== Pantothenate kinase 2 (Os09g0533100) in Oryza sativa [Q0J035] ==

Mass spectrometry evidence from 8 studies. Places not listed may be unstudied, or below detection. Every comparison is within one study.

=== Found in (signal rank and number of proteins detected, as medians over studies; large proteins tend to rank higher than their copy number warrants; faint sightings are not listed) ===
- leaf (Oryza sativa with Magnaporthe oryzae) — #830 of 2300 (1 study)
- leaf — #1500 of 6800 (6 studies, 940 to 3400)
- seedling — #1500 of 4200 (1 study)
- seed — #2400 of 6000 (1 study)
- shoot (Oryza sativa with Rhizoctonia solani) — #2500 of 4300 (1 study)
- shoot — #2500 of 4300 (1 study)

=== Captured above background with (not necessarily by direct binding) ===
- pull-down from GPX1-overexpressing line vs wild type, in pull-downs from native extracts of 2-week-old rice seedlings: 3.5x (n=3)